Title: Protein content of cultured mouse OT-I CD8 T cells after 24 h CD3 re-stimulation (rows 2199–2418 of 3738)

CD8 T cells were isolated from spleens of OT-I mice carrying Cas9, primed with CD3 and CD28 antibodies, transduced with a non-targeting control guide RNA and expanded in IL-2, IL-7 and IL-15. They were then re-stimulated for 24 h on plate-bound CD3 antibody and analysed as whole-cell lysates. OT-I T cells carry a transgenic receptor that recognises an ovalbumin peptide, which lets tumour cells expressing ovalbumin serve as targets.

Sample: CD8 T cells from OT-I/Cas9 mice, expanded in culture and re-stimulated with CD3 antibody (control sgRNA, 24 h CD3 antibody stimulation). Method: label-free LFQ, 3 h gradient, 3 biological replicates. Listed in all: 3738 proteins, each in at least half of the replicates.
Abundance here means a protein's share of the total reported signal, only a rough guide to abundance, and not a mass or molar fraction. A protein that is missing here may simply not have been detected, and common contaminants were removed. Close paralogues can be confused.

Protein phosphatase inhibitor 2 (Ppp1r2): 25 ppm; Nucleolar and spindle-associated protein 1 (Nusap1): 25 ppm; Large ribosomal subunit protein mL65 (Mrps30): 25 ppm; Protein canopy homolog 3 (Cnpy3): 25 ppm; Short-chain specific acyl-CoA dehydrogenase, mitochondrial (Acads): 25 ppm; Clathrin light chain B (Cltb): 25 ppm; Guanine nucleotide-binding protein-like 3-like protein (Gnl3l): 25 ppm; Vacuolar protein sorting-associated protein 28 homolog (Vps28): 25 ppm; Spermine synthase (Sms): 25 ppm; Glutamate-rich WD repeat-containing protein 1 (Grwd1): 25 ppm; Transcription factor MafK (Mafk): 25 ppm; Segment polarity protein dishevelled homolog DVL-2 (Dvl2): 25 ppm; Probable ATP-dependent RNA helicase DDX47 (Ddx47): 25 ppm; Ubiquitin-like-conjugating enzyme ATG3 (Atg3): 25 ppm; SH2 domain-containing protein 2A (Sh2d2a): 25 ppm.
7SK snRNA methylphosphate capping enzyme (Mepce): 25 ppm; Ubiquitin carboxyl-terminal hydrolase 9X (Usp9x): 25 ppm; Branched-chain-amino-acid aminotransferase, mitochondrial (Bcat2): 25 ppm; Tropomyosin alpha-1 chain (Tpm1): 25 ppm; Exportin-5 (Xpo5): 25 ppm; Chromatin assembly factor 1 subunit A (Chaf1a): 25 ppm; NADH-cytochrome b5 reductase 3 (Cyb5r3): 25 ppm; THO complex subunit 2 (Thoc2): 25 ppm; Protein transport protein Sec16A (Sec16a): 25 ppm; Ubiquitin carboxyl-terminal hydrolase 10 (Usp10): 25 ppm; Ankyrin repeat and LEM domain-containing protein 2 (Ankle2): 25 ppm; NADH dehydrogenase [ubiquinone] 1 beta subcomplex subunit 4 (Ndufb4): 25 ppm; Pericentrin (Pcnt): 24 ppm; Choline-phosphate cytidylyltransferase A (Pcyt1a): 24 ppm; BAG family molecular chaperone regulator 1 (Bag1): 24 ppm.
ADP-ribosylation factor-like protein 3 (Arl3): 24 ppm; Box C/D snoRNA protein 1 (Znhit6): 24 ppm; TRAF-type zinc finger domain-containing protein 1 (Trafd1): 24 ppm; Selenoprotein S (Selenos): 24 ppm; Large subunit GTPase 1 homolog (Lsg1): 24 ppm; 26S proteasome non-ATPase regulatory subunit 10 (Psmd10): 24 ppm; Fatty acyl-CoA reductase 1 (Far1): 24 ppm; G patch domain-containing protein 4 (Gpatch4): 24 ppm; Tubulin-specific chaperone E (Tbce): 24 ppm; Oxysterol-binding protein-related protein 3 (Osbpl3): 24 ppm; DnaJ homolog subfamily B member 4 (Dnajb4): 24 ppm; Mannosyl-oligosaccharide 1,2-alpha-mannosidase IA (Man1a1): 24 ppm; Protein tyrosine phosphatase receptor type C-associated protein (Ptprcap): 24 ppm; Zinc finger protein 330 (Znf330): 24 ppm; Lysosome-associated membrane glycoprotein 1 (Lamp1): 24 ppm.
Cathepsin W (Ctsw): 24 ppm; Low-density lipoprotein receptor-related protein 4 (Lrp4): 24 ppm; Transmembrane protein 209 (Tmem209): 24 ppm; Golgi-associated PDZ and coiled-coil motif-containing protein (Gopc): 24 ppm; Protein FAM177A1 (Fam177a1): 24 ppm; DCC-interacting protein 13-alpha (Appl1): 24 ppm; Tumor necrosis factor receptor type 1-associated DEATH domain protein (Tradd): 24 ppm; Interleukin enhancer-binding factor 2 (Ilf2): 24 ppm; Something about silencing protein 10 (Utp3): 24 ppm; Medium-chain acyl-CoA ligase ACSF2, mitochondrial (Acsf2): 24 ppm; 60S ribosomal export protein NMD3 (Nmd3): 24 ppm; Isoaspartyl peptidase/L-asparaginase (Asrgl1): 24 ppm; Fos-related antigen 2 (Fosl2): 24 ppm; Ribonuclease H2 subunit A (Rnaseh2a): 24 ppm; Probable aminopeptidase NPEPL1 (Npepl1): 24 ppm.
Coiled-coil domain-containing protein 43 (Ccdc43): 24 ppm; BRCA2-interacting transcriptional repressor EMSY (Emsy): 24 ppm, detected in 2 of 3; GTPase IMAP family member 3 (Gimap3): 24 ppm; E3 ubiquitin-protein ligase KCMF1 (Kcmf1): 23 ppm; Catenin alpha-1 (Ctnna1): 23 ppm; SR-related and CTD-associated factor 8 (Scaf8): 23 ppm; Carabin (Tbc1d10c): 23 ppm; Aspartyl aminopeptidase (Dnpep): 23 ppm; Ribosome biogenesis protein SLX9 homolog (Slx9): 23 ppm; BH3-interacting domain death agonist (Bid): 23 ppm; U3 small nucleolar RNA-associated protein 6 homolog (Utp6): 23 ppm; Ubiquitin carboxyl-terminal hydrolase 16 (Usp16): 23 ppm; tRNA-dihydrouridine(47) synthase [NAD(P)(+)]-like (Dus3l): 23 ppm; Cholesin (Chlsn): 23 ppm; Cytochrome b-c1 complex subunit 8 (Uqcrq): 23 ppm.
Serine/threonine-protein kinase Nek7 (Nek7): 23 ppm; ATP-binding cassette sub-family F member 3 (Abcf3): 23 ppm; DnaJ homolog subfamily A member 3, mitochondrial (Dnaja3): 23 ppm; DNA polymerase epsilon subunit 3 (Pole3): 23 ppm; ER membrane protein complex subunit 2 (Emc2): 23 ppm; Protein Dr1 (Dr1): 23 ppm; Atlastin-3 (Atl3): 23 ppm; Nucleolar MIF4G domain-containing protein 1 (Nom1): 23 ppm; Ubiquitin carboxyl-terminal hydrolase 36 (Usp36): 23 ppm; Golgi reassembly-stacking protein 2 (Gorasp2): 23 ppm; Electrogenic aspartate/glutamate antiporter SLC25A12, mitochondrial (Slc25a12): 23 ppm; Reticulon-3 (Rtn3): 23 ppm; ADP-ribosylation factor 3 (Arf3/Arf1/Arf2): 23 ppm, detected in 2 of 3; Zinc finger protein 830 (Znf830): 23 ppm; Transcription factor Sp1 (Sp1): 23 ppm.
COP9 signalosome complex subunit 5 (Cops5): 23 ppm; Zinc finger C3HC-type protein 1 (Zc3hc1): 23 ppm; Aftiphilin (Aftph): 23 ppm; p21-activated protein kinase-interacting protein 1 (Pak1ip1): 23 ppm; Cyclin-dependent kinase 2 (Cdk2): 23 ppm; Dolichyl-phosphate beta-glucosyltransferase (Alg5): 23 ppm; Unconventional myosin-Va (Myo5a): 23 ppm; 2,4-dienoyl-CoA reductase [(3E)-enoyl-CoA-producing], mitochondrial (Decr1): 23 ppm; Hyaluronan mediated motility receptor (Hmmr): 23 ppm; Small ribosomal subunit protein mS34 (Mrps34): 22 ppm; cAMP-dependent protein kinase type II-alpha regulatory subunit (Prkar2a): 22 ppm; Bromodomain-containing protein 7 (Brd7): 22 ppm; Exosome complex component RRP45 (Exosc9): 22 ppm; Protein FAM76B (Fam76b): 22 ppm; Vacuolar protein-sorting-associated protein 36 (Vps36): 22 ppm.
Dolichyl-diphosphooligosaccharide--protein glycosyltransferase subunit MAGT1 (Magt1): 22 ppm; Serine/threonine-protein kinase RIO3 (Riok3): 22 ppm; U6 snRNA-associated Sm-like protein LSm3 (Lsm3): 22 ppm; Ubiquinol-cytochrome c reductase complex assembly factor 4 (Uqcc4): 22 ppm, detected in 2 of 3; Small ribosomal subunit protein uS15m (Mrps15): 22 ppm; Ribosomal RNA small subunit methyltransferase NEP1 (Emg1): 22 ppm; Protein polybromo-1 (Pbrm1): 22 ppm; Nucleolar protein 9 (Nop9): 22 ppm; Copine-3 (Cpne3): 22 ppm; Peptidyl-tRNA hydrolase 2, mitochondrial (Ptrh2): 22 ppm; Small ribosomal subunit protein mS23 (Mrps23): 22 ppm; Nucleolar protein 12 (Nol12): 22 ppm; Centrosomal protein of 55 kDa (Cep55): 22 ppm; Sentrin-specific protease 1 (Senp1): 22 ppm; Integrator complex subunit 7 (Ints7): 22 ppm, detected in 2 of 3.
Eukaryotic translation initiation factor 4E-binding protein 2 (Eif4ebp2): 22 ppm; Large ribosomal subunit protein mL46 (Mrpl46): 22 ppm; Interferon-induced, double-stranded RNA-activated protein kinase (Eif2ak2): 22 ppm; Cleavage stimulation factor subunit 3 (Cstf3): 22 ppm; Large ribosomal subunit protein mL42 (Mrpl42): 22 ppm; 55 kDa erythrocyte membrane protein (Mpp1): 22 ppm; Rabankyrin-5 (Ankfy1): 22 ppm; PDZ and LIM domain protein 5 (Pdlim5): 22 ppm; NGFI-A-binding protein 2 (Nab2): 22 ppm; RAC-alpha serine/threonine-protein kinase (Akt1): 22 ppm; Cyclin-dependent kinases regulatory subunit 1 (Cks1b): 22 ppm; Phosphoribosyl pyrophosphate synthase-associated protein 2 (Prpsap2): 22 ppm; Protein transport protein Sec61 subunit alpha isoform 1 (Sec61a1/Sec61a2): 22 ppm; Protein N-terminal asparagine amidohydrolase (Ntan1): 22 ppm; DET1- and DDB1-associated protein 1 (Dda1): 22 ppm.
Chromosome alignment-maintaining phosphoprotein 1 (Champ1): 22 ppm; Lipopolysaccharide-responsive and beige-like anchor protein (Lrba): 22 ppm; 5'-deoxynucleotidase HDDC2 (Hddc2): 22 ppm; cGMP-inhibited 3',5'-cyclic phosphodiesterase 3B (Pde3b): 22 ppm; Small ribosomal subunit protein uS9m (Mrps9): 22 ppm; Actin-like protein 6A (Actl6a): 22 ppm; Thymidylate kinase (Dtymk): 22 ppm; Guanine nucleotide-exchange factor SEC12 (Preb): 22 ppm; Procollagen galactosyltransferase 1 (Colgalt1): 22 ppm; Cleavage and polyadenylation specificity factor subunit 7 (Cpsf7): 21 ppm; Histone-lysine N-methyltransferase EZH2 (Ezh2): 21 ppm; G protein-coupled receptor kinase 6 (Grk6): 21 ppm; RILP-like protein 2 (Rilpl2): 21 ppm; Metal transporter CNNM1 (Cnnm1): 21 ppm, detected in 2 of 3; Ribosomal RNA-processing protein 8 (Rrp8): 21 ppm.
Inositol 1,4,5-triphosphate receptor associated 2 (Irag2): 21 ppm; Jupiter microtubule associated homolog 2 (Jpt2): 21 ppm; A-kinase anchor protein 9 (Akap9): 21 ppm; Nardilysin (Nrdc): 21 ppm; OTU domain-containing protein 5 (Otud5): 21 ppm; Monocarboxylate transporter 1 (Slc16a1): 21 ppm; Histone deacetylase 2 (Hdac2): 21 ppm; Hepatoma-derived growth factor-related protein 3 (Hdgfl3): 21 ppm; PRKR-interacting protein 1 (Prkrip1): 21 ppm; BolA-like protein 3 (Bola3): 21 ppm; 3-hydroxyisobutyryl-CoA hydrolase, mitochondrial (Hibch): 21 ppm; Beta-1,4 N-acetylgalactosaminyltransferase 1 (B4galnt1): 21 ppm; Ribosome-recycling factor, mitochondrial (Mrrf): 21 ppm; Ras-related protein Rab-35 (Rab35): 21 ppm; Dynactin subunit 6 (Dctn6): 21 ppm.
NK-tumor recognition protein (Nktr): 21 ppm; Formin-binding protein 4 (Fnbp4): 21 ppm; MICOS complex subunit Mic25 (Chchd6): 21 ppm; Nucleoporin SEH1 (Seh1l): 21 ppm; Proteasome subunit beta type-8 (Psmb8): 21 ppm; Neuroplastin (Nptn): 21 ppm; Arylsulfatase B (Arsb): 21 ppm; V-type proton ATPase subunit D (Atp6v1d): 21 ppm; Protein FAM3C (Fam3c): 21 ppm; c-Myc-binding protein (Mycbp): 21 ppm; Large ribosomal subunit protein bL9m (Mrpl9): 21 ppm; Phosphorylated adapter RNA export protein (Phax): 21 ppm; N(4)-(beta-N-acetylglucosaminyl)-L-asparaginase (Aga): 21 ppm; Biogenesis of lysosome-related organelles complex 1 subunit 2 (Bloc1s2): 21 ppm; Argininosuccinate lyase (Asl): 21 ppm.
Glycogen phosphorylase, brain form (Pygb): 21 ppm; Serine/threonine-protein kinase SIK3 (Sik3): 21 ppm; Myc-associated zinc finger protein (Maz): 21 ppm; Glycogen synthase kinase-3 beta (Gsk3b): 21 ppm; Membrane-associated progesterone receptor component 2 (Pgrmc2): 21 ppm; Charged multivesicular body protein 5 (Chmp5): 21 ppm; Endoplasmic reticulum junction formation protein lunapark (Lnpk): 21 ppm; Mediator of RNA polymerase II transcription subunit 15 (Med15): 21 ppm; KH domain-containing RNA-binding protein QKI (Qki): 21 ppm; RNA polymerase II-associated protein 1 (Rpap1): 21 ppm; Ribosome production factor 1 (Rpf1): 21 ppm; Nuclear transport factor 2 (Nutf2): 21 ppm, detected in 2 of 3; TATA element modulatory factor (Tmf1): 21 ppm; Cytochrome b-245 chaperone 1 (Cybc1): 21 ppm; Large ribosomal subunit protein mL62 (Mrpl58): 21 ppm.
Dynein regulatory complex subunit 7 (Drc7): 20 ppm, detected in 2 of 3; RNA-binding motif protein, X chromosome (Rbmx): 20 ppm; NF-kappa-B-repressing factor (Nkrf): 20 ppm; Tubulin-specific chaperone C (Tbcc): 20 ppm; Transcription elongation factor SPT4-B (Supt4h1b/Supt4h1a): 20 ppm; Signal transducing adapter molecule 2 (Stam2): 20 ppm; Protein LTV1 homolog (Ltv1): 20 ppm; CCR4-NOT transcription complex subunit 9 (Cnot9): 20 ppm; Stromal membrane-associated protein 2 (Smap2): 20 ppm; ADP-ribosylation factor GTPase-activating protein 3 (Arfgap3): 20 ppm; Serine-protein kinase ATM (Atm): 20 ppm; Exocyst complex component 8 (Exoc8): 20 ppm; Transmembrane protein 214 (Tmem214): 20 ppm; Protein KTI12 homolog (Kti12): 20 ppm; Programmed cell death protein 6 (Pdcd6): 20 ppm.
Vacuolar protein sorting-associated protein 26B (Vps26b): 20 ppm; Serine/threonine-protein kinase 38 (Stk38): 20 ppm; DENN domain-containing protein 4C (Dennd4c): 20 ppm; Elongator complex protein 4 (Elp4): 20 ppm; U3 small nucleolar RNA-associated protein NOL7 (Nol7): 20 ppm; Phosphatidylinositol-3-phosphatase SAC1 (Sacm1l): 20 ppm; Speckle targeted PIP5K1A-regulated poly(A) polymerase (Tut1): 20 ppm; Protein HEXIM1 (Hexim1): 20 ppm; Superoxide dismutase [Mn], mitochondrial (Sod2): 20 ppm; Large ribosomal subunit protein uL29m (Mrpl47): 20 ppm.